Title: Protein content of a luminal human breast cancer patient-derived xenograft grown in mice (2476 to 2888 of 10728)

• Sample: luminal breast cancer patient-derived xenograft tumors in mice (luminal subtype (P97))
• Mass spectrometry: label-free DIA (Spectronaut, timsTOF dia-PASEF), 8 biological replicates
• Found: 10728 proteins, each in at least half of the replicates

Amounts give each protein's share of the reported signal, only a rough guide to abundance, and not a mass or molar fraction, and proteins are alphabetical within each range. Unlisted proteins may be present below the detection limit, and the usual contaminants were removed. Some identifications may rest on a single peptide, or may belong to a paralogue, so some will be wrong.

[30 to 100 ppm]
Gene,Organism
AARSD1,Homo sapiens
ABHD12,Homo sapiens
ABHD16A,Homo sapiens
ABHD5,Homo sapiens
ABLIM1,Homo sapiens
Acat1,Mus musculus
ACOT9,Homo sapiens
Acsl5,Mus musculus
Adprh,Mus musculus
AFG2A,Homo sapiens
Agps,Mus musculus
Ak1,Mus musculus
AK3,Homo sapiens
AKAP8,Homo sapiens
AKT1S1,Homo sapiens
ALDH4A1,Homo sapiens
AMDHD2,Homo sapiens
ANKRD17,Homo sapiens
ANKS1A,Homo sapiens
Apof,Mus musculus
APOL4,Homo sapiens
ARHGAP17,Homo sapiens
ARMC8,Homo sapiens
ARPC1B,Homo sapiens
ARSA,Homo sapiens
Atg3,Mus musculus
ATP1B3,Homo sapiens
ATP2B4,Homo sapiens
ATP6V1F,Homo sapiens
Azgp1,Mus musculus
BAZ1B,Homo sapiens
BCAT2,Homo sapiens
BCKDHB,Homo sapiens
BCKDK,Homo sapiens
Blvra,Mus musculus
BOP1,Homo sapiens
BSG,Homo sapiens
C1qbp,Mus musculus
Canx,Mus musculus
CARMIL1,Homo sapiens
Casp3,Mus musculus
Cast,Mus musculus
Catsperb,Mus musculus
Cct3,Mus musculus
Cct6b,Mus musculus
CD63,Homo sapiens
CDK2,Homo sapiens
CFAP298,Homo sapiens
Cfd,Mus musculus
Cfi,Mus musculus
CHID1,Homo sapiens
CHRAC1,Homo sapiens
CIAPIN1,Homo sapiens
CIB1,Homo sapiens
CLMN,Homo sapiens
Cnn2,Mus musculus
COBLL1,Homo sapiens
COG1,Homo sapiens
COG2,Homo sapiens
Colgalt1,Mus musculus
COMMD4,Homo sapiens
COMMD9,Homo sapiens
COQ5,Homo sapiens
COQ8A,Homo sapiens
CORO7,Homo sapiens
COX6B1,Homo sapiens
Cpq,Mus musculus
CPSF4,Homo sapiens
CPSF7,Homo sapiens
Crabp2,Mus musculus
Csad,Mus musculus
CSF1,Homo sapiens
CST3,Homo sapiens
CTSA,Homo sapiens
Cttn,Mus musculus
CUEDC2,Homo sapiens
CUL5,Homo sapiens
CYB5R2,Homo sapiens
Cycs,Mus musculus
DCTN4,Homo sapiens
DCTPP1,Homo sapiens
DCUN1D1,Homo sapiens
Ddt,Mus musculus
DDX19B,Homo sapiens
DDX56,Homo sapiens
DGCR6L,Homo sapiens
DHRS7B,Homo sapiens
DHX36,Homo sapiens
DNAJA4,Homo sapiens
DNAJC13,Homo sapiens
Dnajc8,Mus musculus
Dnpep,Mus musculus
DOCK6,Homo sapiens
DPF2,Homo sapiens
Dsp,Mus musculus
DTD1,Homo sapiens
DYNLT1,Homo sapiens
EDC4,Homo sapiens
Eef1b,Mus musculus
Efemp1,Mus musculus
EFL1,Homo sapiens
EI24,Homo sapiens
EIF2B4,Homo sapiens
EIF2B5,Homo sapiens
EMC1,Homo sapiens
Emd,Mus musculus
Emilin1,Mus musculus
Eml4,Mus musculus
EML4,Homo sapiens
EP300,Homo sapiens
EPCAM,Homo sapiens
Ero1a,Mus musculus
EXOC1,Homo sapiens
EXOC2,Homo sapiens
EXOC7,Homo sapiens
EXOSC10,Homo sapiens
F11R,Homo sapiens
FAM210B,Homo sapiens
FAM98B,Homo sapiens
Fasn,Mus musculus
Fermt3,Mus musculus
Fh,Mus musculus
Fhl1,Mus musculus
FKBP15,Homo sapiens
FLOT1,Homo sapiens
FOXK1,Homo sapiens
Fscn1,Mus musculus
GADD45GIP1,Homo sapiens
GAK,Homo sapiens
GALM,Homo sapiens
GALNT7,Homo sapiens
GATA3,Homo sapiens
GATAD2A,Homo sapiens
GATAD2B,Homo sapiens
GBF1,Homo sapiens
GGA1,Homo sapiens
GLA,Homo sapiens
Glrx3,Mus musculus
GOLGA3,Homo sapiens
GOLM1,Homo sapiens
Got1,Mus musculus
Gpnmb,Mus musculus
GPRC5A,Homo sapiens
GPT,Homo sapiens
GPX8,Homo sapiens
GRIPAP1,Homo sapiens
GSE1,Homo sapiens
Gstm2,Mus musculus
GTPBP4,Homo sapiens
HAGH,Homo sapiens
HAX1,Homo sapiens
HBS1L,Homo sapiens
Herc4,Mus musculus
HERC4,Homo sapiens
HIGD1A,Homo sapiens
HLCS,Homo sapiens
HMBS,Homo sapiens
Hnrnpl,Mus musculus
Hook2,Mus musculus
HP1BP3,Homo sapiens
HPF1,Homo sapiens
HTRA2,Homo sapiens
Idh1,Mus musculus
IFI35,Homo sapiens
IFIT2,Homo sapiens
IFIT5,Homo sapiens
IGBP1,Homo sapiens
IMP3,Homo sapiens
INF2,Homo sapiens
Inhca,Mus musculus
INPP4B,Homo sapiens
IRF9,Homo sapiens
IRGQ,Homo sapiens
IST1,Homo sapiens
Itga5,Mus musculus
ITGAV,Homo sapiens
KDM3B,Homo sapiens
KIAA1217,Homo sapiens
KIF13B,Homo sapiens
KIF1C,Homo sapiens
KLC1,Homo sapiens
KPNA1,Homo sapiens
L2HGDH,Homo sapiens
Lama5,Mus musculus
Lamp2,Mus musculus
LARP4B,Homo sapiens
Lars1,Mus musculus
LMAN1,Homo sapiens
LRP1,Homo sapiens
Ltbp2,Mus musculus
LYAR,Homo sapiens
LYPLA2,Homo sapiens
Lyplal1,Mus musculus
Man2b1,Mus musculus
MAP2K6,Homo sapiens
MAPKAPK2,Homo sapiens
Mapre1,Mus musculus
METTL26,Homo sapiens
MFF,Homo sapiens
MFN2,Homo sapiens
MIA3,Homo sapiens
MON2,Homo sapiens
Mphosph10,Mus musculus
Mpo,Mus musculus
MRI1,Homo sapiens
MROH1,Homo sapiens
MRPL44,Homo sapiens
MRPL45,Homo sapiens
MRPL48,Homo sapiens
MRPS10,Homo sapiens
MRPS16,Homo sapiens
MRPS2,Homo sapiens
MRPS26,Homo sapiens
MRPS31,Homo sapiens
MRPS5,Homo sapiens
MRPS7,Homo sapiens
MSH6,Homo sapiens
Mta1,Mus musculus
Mta3,Mus musculus
MTARC2,Homo sapiens
Mtco2,Mus musculus
Mtpn,Mus musculus
MTX1,Homo sapiens
MTX2,Homo sapiens
Mvp,Mus musculus
MYCBP,Homo sapiens
Myh1,Mus musculus
MYH13,Homo sapiens
MYO1E,Homo sapiens
NAA25,Homo sapiens
NAGA,Homo sapiens
Nap1l4,Mus musculus
Nars1,Mus musculus
NAT1,Homo sapiens
Ndufa4,Mus musculus
NDUFAF3,Homo sapiens
NDUFB8,Homo sapiens
NEK9,Homo sapiens
NELFE,Homo sapiens
NFIB,Homo sapiens
NIFK,Homo sapiens
NIP7,Homo sapiens
NIPSNAP3A,Homo sapiens
NIT1,Homo sapiens
NOSIP,Homo sapiens
NPC2,Homo sapiens
NQO2,Homo sapiens
NSUN5,Homo sapiens
NUBPL,Homo sapiens
NUCB1,Homo sapiens
NUDT1,Homo sapiens
NUP188,Homo sapiens
NUP35,Homo sapiens
NUP88,Homo sapiens
ODR4,Homo sapiens
Orm2,Mus musculus
OS9,Homo sapiens
OSBP,Homo sapiens
OXR1,Homo sapiens
Pabpc1,Mus musculus
PARN,Homo sapiens
Pdcd6ip,Mus musculus
PDCL3,Homo sapiens
PDLIM5,Homo sapiens
PDS5A,Homo sapiens
PEF1,Homo sapiens
PES1,Homo sapiens
Pfas,Mus musculus
Pgls,Mus musculus
PKP2,Homo sapiens
PLD3,Homo sapiens
PLRG1,Homo sapiens
PLXNB2,Homo sapiens
PNPLA2,Homo sapiens
POLD1,Homo sapiens
POLDIP3,Homo sapiens
POLR1A,Homo sapiens
POR,Homo sapiens
PPM1H,Homo sapiens
PPP1R10,Homo sapiens
PPP1R12A,Homo sapiens
PPP1R13L,Homo sapiens
PPP1R2,Homo sapiens
PPP1R8,Homo sapiens
PPP2R5E,Homo sapiens
Ppp4r2,Mus musculus
PRKACB,Homo sapiens
PRODH,Homo sapiens
PRPSAP1,Homo sapiens
PRPSAP2,Homo sapiens
PSMA3,Homo sapiens
PSMB9,Homo sapiens
PSMG1,Homo sapiens
Ptpa,Mus musculus
PTPN23,Homo sapiens
RAB13,Homo sapiens
RAB3GAP1,Homo sapiens
RAB4B,Homo sapiens
RAB9A,Homo sapiens
RABIF,Homo sapiens
RABL3,Homo sapiens
RANBP9,Homo sapiens
RASA1,Homo sapiens
RBM10,Homo sapiens
RBM15,Homo sapiens
RBM26,Homo sapiens
RBM42,Homo sapiens
RCN3,Homo sapiens
RIPK2,Homo sapiens
RNASEH2C,Homo sapiens
RNMT,Homo sapiens
Rpl18,Mus musculus
Rplp2,Mus musculus
Rpn1,Mus musculus
RRM2B,Homo sapiens
RTCA,Homo sapiens
RTF1,Homo sapiens
S100a8,Mus musculus
SART1,Homo sapiens
SCCPDH,Homo sapiens
SCIN,Homo sapiens
SETX,Homo sapiens
SGTA,Homo sapiens
SH3BP1,Homo sapiens
SHARPIN,Homo sapiens
Shmt2,Mus musculus
SLC25A12,Homo sapiens
SLC25A35,Homo sapiens
SLC39A11,Homo sapiens
SLC67A1,Homo sapiens
SMC2,Homo sapiens
SMC4,Homo sapiens
SNX9,Homo sapiens
Sod1,Mus musculus
Sorbs3,Mus musculus
Sparc,Mus musculus
Spr,Mus musculus
Sptan1,Mus musculus
Sptbn1,Mus musculus
SRC,Homo sapiens
SRPK2,Homo sapiens
SRXN1,Homo sapiens
STAMBP,Homo sapiens
Stip1,Mus musculus
Stom,Mus musculus
STT3B,Homo sapiens
STX5,Homo sapiens
STXBP2,Homo sapiens
Sugt1,Mus musculus
SYMPK,Homo sapiens
SYTL1,Homo sapiens
TAB1,Homo sapiens
Tbc1d31,Mus musculus
TBCB,Homo sapiens
TBCC,Homo sapiens
TBCE,Homo sapiens
Tbl1x,Mus musculus
TCOF1,Homo sapiens
TFAP2B,Homo sapiens
THBS1,Homo sapiens
THOC1,Homo sapiens
THYN1,Homo sapiens
TIMP1,Homo sapiens
TMEM126A,Homo sapiens
TNC,Homo sapiens
Tollip,Mus musculus
TOLLIP,Homo sapiens
TOP2B,Homo sapiens
TOR1AIP1,Homo sapiens
TPRKB,Homo sapiens
TRAF2,Homo sapiens
TRAPPC3,Homo sapiens
TRIM21,Homo sapiens
Trim28,Mus musculus
TRIM56,Homo sapiens
TRIP13,Homo sapiens
TRIR,Homo sapiens
TRMT5,Homo sapiens
TSG101,Homo sapiens
TSR1,Homo sapiens
TTC39C,Homo sapiens
TTPAL,Homo sapiens
Tufm,Mus musculus
TXNDC9,Homo sapiens
UAP1L1,Homo sapiens
Ubap2,Mus musculus
UBE4A,Homo sapiens
UBP1,Homo sapiens
UCK2,Homo sapiens
UFC1,Homo sapiens
Uggt1,Mus musculus
UNC119B,Homo sapiens
URM1,Homo sapiens
Urod,Mus musculus
Usp47,Mus musculus
UTP14A,Homo sapiens
UTP15,Homo sapiens
VIRMA,Homo sapiens
VPS26C,Homo sapiens
VPS33A,Homo sapiens
VPS35L,Homo sapiens
WASF2,Homo sapiens
WDR12,Homo sapiens
WDR3,Homo sapiens
WDR4,Homo sapiens
WNK1,Homo sapiens
WTAP,Homo sapiens
Xdh,Mus musculus
YAP1,Homo sapiens
YLPM1,Homo sapiens
YTHDF2,Homo sapiens
ZC3H11A,Homo sapiens
ZC3H14,Homo sapiens